Metabolites in resting Hif1a-knockout versus wild-type mouse bone marrow-derived macrophages

Bone marrow-derived macrophages from Hif1a-knockout and wild-type mice were compared in the resting state after 18 hours with vehicle. HIF-1alpha is a transcription factor that drives glycolytic genes and is mostly degraded in well-oxygenated resting cells. Metabolites were profiled by GC-TOF mass spectrometry.

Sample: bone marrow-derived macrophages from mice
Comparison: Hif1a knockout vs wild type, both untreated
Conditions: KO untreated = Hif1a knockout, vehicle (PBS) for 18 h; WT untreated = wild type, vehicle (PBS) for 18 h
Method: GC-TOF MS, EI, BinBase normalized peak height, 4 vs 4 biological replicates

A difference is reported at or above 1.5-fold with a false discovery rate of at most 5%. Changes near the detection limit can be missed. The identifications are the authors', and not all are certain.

Of 183 compounds compared, 4 were higher and 1 lower in “KO untreated” than in “WT untreated”.

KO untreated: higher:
Proline  2.4x, 4/4 agree, q=0.05
Sphingosine  2.1x, 4/4 agree, q=0.05
Isoleucine  1.8x, 4/4 agree, q=0.05
Leucine  1.6x, 4/4 agree, q=0.05

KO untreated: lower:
Spermidine  1.8x, 4/4 agree, q=0.05

Resting macrophages differ little between genotypes; proline, leucine and isoleucine are modestly higher without HIF-1alpha, and spermidine is lower.